**Cupriavidus metallidurans Rmet_0192, Putative type-4 fimbrial biogenesis pilY1-related protein**

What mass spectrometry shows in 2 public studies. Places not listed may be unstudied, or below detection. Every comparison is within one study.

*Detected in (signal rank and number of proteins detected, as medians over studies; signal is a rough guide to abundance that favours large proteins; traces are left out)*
cultured cells  rank 530 of 1900 (2 studies, 470 to 590)

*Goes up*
copper (5 days) vs untreated — Cupriavidus metallidurans CH34 cells in mineral water — 2.3x (n=3)
copper ions (3 days) vs untreated — Cupriavidus metallidurans CH34 cells in mineral water — 2.5x (n=3)
copper ions (4 days) vs untreated — Cupriavidus metallidurans CH34 cells in mineral water — 2.5x (n=3)